PPH22, Serine/threonine-protein phosphatase PP2A-2 catalytic subunit in Saccharomyces cerevisiae

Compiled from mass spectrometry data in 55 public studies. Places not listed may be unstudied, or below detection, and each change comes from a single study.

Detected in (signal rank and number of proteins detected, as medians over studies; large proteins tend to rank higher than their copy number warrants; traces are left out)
* cultured cells  no. 1300 of 3400 (49 studies, middle half 1000 to 1500)
* meiotic cells  no. 1200 of 2600 (1 study)
* colonies  no. 1600 of 2500 (1 study)

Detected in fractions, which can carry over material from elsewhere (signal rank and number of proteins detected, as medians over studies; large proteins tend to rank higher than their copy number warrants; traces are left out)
* cultured cells, soluble fraction  no. 580 of 2700 (1 study)

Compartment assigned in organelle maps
* cytosol  yeast cells

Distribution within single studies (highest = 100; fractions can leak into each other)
* fractions of cultured cells: cytosol 100, 12,000 g pellet 46, 24,000 g pellet 44, 6,000 g pellet 43, down to 78,000 g pellet 35

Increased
* Saccharomyces cerevisiae chemostat cultures at dilution rate 0.2 per hour | nitrogen limitation (C/N 30) vs carbon limitation | 1.3× (n=2)
* Saccharomyces cerevisiae chemostat cultures at dilution rate 0.2 per hour | nitrogen limitation (C/N 50) vs carbon limitation | 1.8× (n=2)

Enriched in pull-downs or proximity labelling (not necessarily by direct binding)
* affinity purifications of Sgo1-6His-3Flag from Saccharomyces cerevisiae cells arrested in benomyl vs affinity purifications from Saccharomyces cerevisiae cells arrested in benomyl | Sgo1-6His-3Flag pull-down vs untagged control | quantified only in wild-type Sgo1 (n=3)
* anti-FLAG pull-downs of Sgo1-6His-3FLAG from benomyl-arrested Saccharomyces cerevisiae cells vs anti-FLAG pull-downs of untagged Sgo1 from benomyl-arrested Saccharomyces cerevisiae cells | Sgo1-FLAG pull-down vs untagged control | 4.6× (n=5)
* pull-downs from Saccharomyces cerevisiae cell lysates | microcystin-LR beads (rapamycin-treated cells) vs empty beads | 30× (n=3)
* pull-downs from Saccharomyces cerevisiae cell lysates | microcystin-LR beads (exponentially growing cells) vs empty beads | 33× (n=3)
* pull-downs with peptide-coupled SulfoLink beads from cytosolic fractions of Saccharomyces cerevisiae grown on glycerol medium | Tom6 wild-type trap-peptide pull-down vs cysteine-blocked control beads | 4.5× (n=3)
* pull-downs with peptide-coupled SulfoLink beads from cytosolic fractions of Saccharomyces cerevisiae grown on glycerol medium | Tom6 Pfa trap-peptide pull-down vs cysteine-blocked control beads | 5.2× (n=3)